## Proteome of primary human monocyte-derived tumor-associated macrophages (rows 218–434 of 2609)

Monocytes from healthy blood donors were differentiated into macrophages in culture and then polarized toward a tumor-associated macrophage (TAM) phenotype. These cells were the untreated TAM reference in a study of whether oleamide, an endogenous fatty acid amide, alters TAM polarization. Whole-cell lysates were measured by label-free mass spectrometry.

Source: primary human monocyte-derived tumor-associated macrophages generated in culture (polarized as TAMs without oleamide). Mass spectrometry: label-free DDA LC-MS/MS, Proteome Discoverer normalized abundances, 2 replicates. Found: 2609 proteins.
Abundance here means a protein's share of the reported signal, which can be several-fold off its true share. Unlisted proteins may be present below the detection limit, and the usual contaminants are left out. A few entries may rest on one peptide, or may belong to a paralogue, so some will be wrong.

Symbol	Name	Amount (ppm)
CBR1	Carbonyl reductase [NADPH] 1	770
TFRC	Transferrin receptor protein 1	770
SQOR	Sulfide:quinone oxidoreductase, mitochondrial	770
CCT6A	T-complex protein 1 subunit zeta	760
LAMP1	Lysosome-associated membrane glycoprotein 1	760
RPS3A	Small ribosomal subunit protein eS1	760
TPM4	Tropomyosin alpha-4 chain	760
CS	Citrate synthase, mitochondrial	750
NCF2	Neutrophil cytosol factor 2	750
KPNB1	Importin subunit beta-1	750
XRCC5	X-ray repair cross-complementing protein 5	750
TWF2	Twinfilin-2	740
IFI30	Gamma-interferon-inducible lysosomal thiol reductase	740
YWHAG	14-3-3 protein gamma	740
SERPINB6	Serpin B6	740
CA2	Carbonic anhydrase 2	730
H2BC18	Histone H2B type 2-F	730
GLUD1	Glutamate dehydrogenase 1, mitochondrial	720
PARK7	Parkinson disease protein 7	720
GM2A	Ganglioside GM2 activator	720
RPS18	Small ribosomal subunit protein uS13	720
PSAP	Prosaposin	710
LGALS3	Galectin-3	710
MYL6	Myosin light polypeptide 6	700
CTSL	Procathepsin L	700
COPB1	Coatomer subunit beta	690
HYOU1	Hypoxia up-regulated protein 1	690
SAR1A	Small COPII coat GTPase SAR1A	690
RPS21	Small ribosomal subunit protein eS21	690
RAC1	Ras-related C3 botulinum toxin substrate 1	690
DPYSL2	Dihydropyrimidinase-related protein 2	680
GNB2	Guanine nucleotide-binding protein G(I)/G(S)/G(T) subunit beta-2	680
CYFIP1	Cytoplasmic FMR1-interacting protein 1	680
CD44	CD44 antigen	670
MAOA	Amine oxidase [flavin-containing] A	670
RPL7	Large ribosomal subunit protein uL30	670
FASN	Fatty acid synthase	670
TRIM4	E3 ubiquitin-protein ligase TRIM4	660
CCT8	T-complex protein 1 subunit theta	660
TUFM	Elongation factor Tu, mitochondrial	650
S100A8	Protein S100-A8	650
PYGL	Glycogen phosphorylase, liver form	640
ATP1A1	Sodium/potassium-transporting ATPase subunit alpha-1	640
ACSL1	Long-chain-fatty-acid--CoA ligase 1	640
TPT1	Translationally-controlled tumor protein	640
SLC25A6	ADP/ATP translocase 3	640
PPP2R1A	Serine/threonine-protein phosphatase 2A 65 kDa regulatory subunit A alpha isoform	640
NIBAN2	Protein Niban 2	620
NAGK	N-acetyl-D-glucosamine kinase	620
ILF3	Interleukin enhancer-binding factor 3	620
ARL6IP5	PRA1 family protein 3	610
DNAJC10	DnaJ homolog subfamily C member 10	610
STIM2	Stromal interaction molecule 2	610
RPL9	Large ribosomal subunit protein uL6	610
HMOX1	Heme oxygenase 1	610
ERP44	Endoplasmic reticulum resident protein 44	610
ARPC3	Actin-related protein 2/3 complex subunit 3	610
CCT4	T-complex protein 1 subunit delta	600
RPS13	Small ribosomal subunit protein uS15	600
ACE	Angiotensin-converting enzyme	600
RPS14	Small ribosomal subunit protein uS11	600
SYNCRIP	Heterogeneous nuclear ribonucleoprotein Q	600
RPL3	Large ribosomal subunit protein uL3	600
TMSB10	Thymosin beta-10	590
RPL12	Large ribosomal subunit protein uL11	590
PABPC1	Polyadenylate-binding protein 1	590
SLC4A1	Band 3 anion transport protein	590
XRCC6	X-ray repair cross-complementing protein 6	590
PRDX3	Thioredoxin-dependent peroxide reductase, mitochondrial	590
SF3A3	Splicing factor 3A subunit 3	580
RPL6	Large ribosomal subunit protein eL6	580
TNS3	Tensin-3	580
CSDE1	Cold shock domain-containing protein E1	580
TPP1	Tripeptidyl-peptidase 1	570
PAPSS2	Bifunctional 3'-phosphoadenosine 5'-phosphosulfate synthase 2	570
NPEPPS	Puromycin-sensitive aminopeptidase	570
RPS16	Small ribosomal subunit protein uS9	570
S100A9	Protein S100-A9	570
FABP3	Fatty acid-binding protein, heart	560
NPM1	Nucleophosmin	560
PTBP1	Polypyrimidine tract-binding protein 1	560
RPL7A	Large ribosomal subunit protein eL8	560
SOD2	Superoxide dismutase [Mn], mitochondrial	550
NCL	Nucleolin	550
EFHD2	EF-hand domain-containing protein D2	550
SLC3A2	Amino acid transporter heavy chain SLC3A2	550
COPG1	Coatomer subunit gamma-1	540
HSD11B1	11-beta-hydroxysteroid dehydrogenase 1	540
DDX3X	ATP-dependent RNA helicase DDX3X	540
SGPL1	Sphingosine-1-phosphate lyase 1	540
TUBB6	Tubulin beta-6 chain	540
ACLY	ATP-citrate synthase	530
LRP1	Prolow-density lipoprotein receptor-related protein 1	530
SEPTIN9	Septin-9	530
NONO	Non-POU domain-containing octamer-binding protein	530
APMAP	Adipocyte plasma membrane-associated protein	520
RAB14	Ras-related protein Rab-14	520
GNS	N-acetylglucosamine-6-sulfatase	510
LIMA1	LIM domain and actin-binding protein 1	510
COPA	Coatomer subunit alpha	510
PSMC4	26S proteasome regulatory subunit 6B	510
ALDH9A1	4-trimethylaminobutyraldehyde dehydrogenase	510
NSF	Vesicle-fusing ATPase	510
RPL5	Large ribosomal subunit protein uL18	510
RPL4	Large ribosomal subunit protein uL4	510
COMT	Catechol O-methyltransferase	510
CYLD	Ubiquitin carboxyl-terminal hydrolase CYLD	510
H2AC20	Histone H2A type 2-C	510
RTN4	Reticulon-4	500
RPL14	Large ribosomal subunit protein eL14	500
MYO1F	Unconventional myosin-If	500
QRICH1	Transcriptional regulator QRICH1	500
SNX2	Sorting nexin-2	490
B2M	Beta-2-microglobulin	490
RNPEP	Aminopeptidase B	490
BCAP31	B-cell receptor-associated protein 31	490
CAPN1	Calpain-1 catalytic subunit	490
ESYT1	Extended synaptotagmin-1	480
ICAM1	Intercellular adhesion molecule 1	480
AKR1B1	Aldo-keto reductase family 1 member B1	480
NME2	Nucleoside diphosphate kinase B	480
CORO1C	Coronin-1C	480
RAN	GTP-binding nuclear protein Ran	470
GNB1	Guanine nucleotide-binding protein G(I)/G(S)/G(T) subunit beta-1	470
BLVRA	Biliverdin reductase A	470
HSPA4	Heat shock 70 kDa protein 4	470
LRPPRC	Leucine-rich PPR motif-containing protein, mitochondrial	460
RAB11B	Ras-related protein Rab-11B	460
RPS8	Small ribosomal subunit protein eS8	460
AP2M1	AP-2 complex subunit mu	460
PDCD6IP	Programmed cell death 6-interacting protein	460
PHB2	Prohibitin-2	450
PHB1	Prohibitin 1	450
ERAP1	Endoplasmic reticulum aminopeptidase 1	450
TUBA4A	Tubulin alpha-4A chain	450
PICALM	Phosphatidylinositol-binding clathrin assembly protein	450
COPB2	Coatomer subunit beta'	450
ATP6V1E1	V-type proton ATPase subunit E 1	450
PCK2	Phosphoenolpyruvate carboxykinase [GTP], mitochondrial	440
SLC25A3	Solute carrier family 25 member 3	440
KYNU	Kynureninase	440
RPS12	Small ribosomal subunit protein eS12	440
IL16	Pro-interleukin-16	440
RPLP1	Large ribosomal subunit protein P1	430
EPRS1	Bifunctional glutamate/proline--tRNA ligase	430
SEPTIN2	Septin-2	430
GARS1	Glycine--tRNA ligase	430
MGA	MAX gene-associated protein	430
PPP2CA	Serine/threonine-protein phosphatase 2A catalytic subunit alpha isoform	430
MAPK1	Mitogen-activated protein kinase 1	420
RPS15A	Small ribosomal subunit protein uS8	420
PSME1	Proteasome activator complex subunit 1	420
APBB1IP	Amyloid beta A4 precursor protein-binding family B member 1-interacting protein	420
RPS9	Small ribosomal subunit protein uS4	420
LRRC59	Leucine-rich repeat-containing protein 59	420
CYRIB	CYFIP-related Rac1 interactor B	420
ARL8B	ADP-ribosylation factor-like protein 8B	410
CAPNS1	Calpain small subunit 1	410
HSPB1	Heat shock protein beta-1	400
TPM3	Tropomyosin alpha-3 chain	400
EPHX1	Epoxide hydrolase 1	400
RPL10A	Large ribosomal subunit protein uL1	400
ASPH	Aspartyl/asparaginyl beta-hydroxylase	400
IGF2R	Cation-independent mannose-6-phosphate receptor	400
ALDOC	Fructose-bisphosphate aldolase C	400
KCTD12	BTB/POZ domain-containing protein KCTD12	400
RPS5	Small ribosomal subunit protein uS7	390
ARPC5	Actin-related protein 2/3 complex subunit 5	390
HLA-A	HLA class I histocompatibility antigen, A alpha chain	390
RPL13A	Large ribosomal subunit protein uL13	390
RPL15	Large ribosomal subunit protein eL15	390
LONP1	Lon protease homolog, mitochondrial	380
FLII	Protein flightless-1 homolog	380
EEF1D	Elongation factor 1-delta	380
ECHS1	Enoyl-CoA hydratase, mitochondrial	380
COLGALT1	Procollagen galactosyltransferase 1	380
ANKRD31	Ankyrin repeat domain-containing protein 31	380
MAN2B1	Lysosomal alpha-mannosidase	370
FUCA1	Tissue alpha-L-fucosidase	370
CFAP74	Cilia- and flagella-associated protein 74	370
FH	Fumarate hydratase, mitochondrial	370
HK1	Hexokinase-1	370
CYP27A1	Sterol 26-hydroxylase, mitochondrial	370
GPX1	Glutathione peroxidase 1	370
EHD4	EH domain-containing protein 4	370
RPL22	Large ribosomal subunit protein eL22	360
VPS35	Vacuolar protein sorting-associated protein 35	360
UGGT1	UDP-glucose:glycoprotein glucosyltransferase 1	360
LGALS9	Galectin-9	360
DNM2	Dynamin-2	360
ERP29	Endoplasmic reticulum resident protein 29	350
ITGB1	Integrin beta-1	350
MAPRE1	Microtubule-associated protein RP/EB family member 1	350
ERO1A	ERO1-like protein alpha	350
PSMC3	26S proteasome regulatory subunit 6A	350
ATP6V1H	V-type proton ATPase subunit H	350
P4HA1	Prolyl 4-hydroxylase subunit alpha-1	350
RPS11	Small ribosomal subunit protein uS17	350
H4C1	Histone H4	350
EML4	Echinoderm microtubule-associated protein-like 4	350
HTATIP2	Protein HTATIP2	340
NANS	N-acetylneuraminate-9-phosphate synthase	340
AARS1	Alanine--tRNA ligase, cytoplasmic	340
EDC4	Enhancer of mRNA-decapping protein 4	340
ATP5PO	ATP synthase peripheral stalk subunit OSCP, mitochondrial	340
GMFB	Glia maturation factor beta	340
RAC2	Ras-related C3 botulinum toxin substrate 2	340
KIF5B	Kinesin-1 heavy chain	340
RPL27	Large ribosomal subunit protein eL27	340
HSPE1	10 kDa heat shock protein, mitochondrial	340
HNRNPH1	Heterogeneous nuclear ribonucleoprotein H	340
FN1	Fibronectin	330
RPS20	Small ribosomal subunit protein uS10	330
SDCBP	Syntenin-1	330
PTPRE	Receptor-type tyrosine-protein phosphatase epsilon	330
S100A10	Protein S100-A10	330
PSMD2	26S proteasome non-ATPase regulatory subunit 2	330